**Eukaryotic release factor 1 (NCU00410) in Neurospora crassa**

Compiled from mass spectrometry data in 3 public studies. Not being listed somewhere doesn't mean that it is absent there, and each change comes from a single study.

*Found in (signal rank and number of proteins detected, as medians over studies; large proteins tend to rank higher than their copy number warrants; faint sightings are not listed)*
- mycelium	#830 of 3600 (1 study)
- conidia	#870 of 3600 (1 study)
- cultured cells	#860 of 3200 (2 studies, 780 to 940)